Kelch repeat and BTB domain containing 2 (Kbtbd2), Rattus norvegicus [D3ZVS6]

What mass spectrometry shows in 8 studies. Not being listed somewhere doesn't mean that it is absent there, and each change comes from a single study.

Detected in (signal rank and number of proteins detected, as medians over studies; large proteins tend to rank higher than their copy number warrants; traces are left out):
* frontal cortex	rank 3800 of 6700 (1 study)
* NR8383 cells	rank 3700 of 6000 (1 study)
* INS-1E cells	rank 5200 of 10000 (1 study)
* primitive heart tube	rank 4600 of 7100 (1 study)
* heart primordium	rank 4700 of 7200 (1 study)
* neurointermediate lobe of pituitary	rank 4700 of 7400 (2 studies)

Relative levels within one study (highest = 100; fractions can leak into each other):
* fractions of INS-1E cells: cytoplasm 100, whole 38, nucleus 8, membranes 5

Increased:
* 7-day myotubes vs undifferentiated myoblasts [membrane-enriched fraction of rat L6 myoblast cell line differentiated into myotubes]: 1.6× (n=3)
* cryoapplication spinal cord injury site vs intact (15 h) [spinal cord of adult Sprague-Dawley rats]: 1.6× (n=2)

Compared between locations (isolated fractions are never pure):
* cytoplasm vs total lysate [Rattus norvegicus INS-1E cells]: 2× higher (n=3)
* membrane fraction vs total lysate [Rattus norvegicus INS-1E cells]: 9.8× lower (n=3)
* nucleus vs total lysate [Rattus norvegicus INS-1E cells]: 5.1× lower (n=3)